Rhizobium favelukesii sucD Succinate--CoA ligase [W6RFC8]

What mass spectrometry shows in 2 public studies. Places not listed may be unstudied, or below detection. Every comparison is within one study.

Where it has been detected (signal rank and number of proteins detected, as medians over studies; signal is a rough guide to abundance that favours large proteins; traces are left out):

- cultured cells	rank 120 of 3300 (1 study)

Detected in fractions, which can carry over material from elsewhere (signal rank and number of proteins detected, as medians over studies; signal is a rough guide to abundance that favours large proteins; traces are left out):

- cultured cells, cytosol	rank 22 of 1800 (1 study)
- cultured cells, membranes	rank 120 of 2800 (1 study)
- cultured cells, culture medium	rank 180 of 1000 (1 study)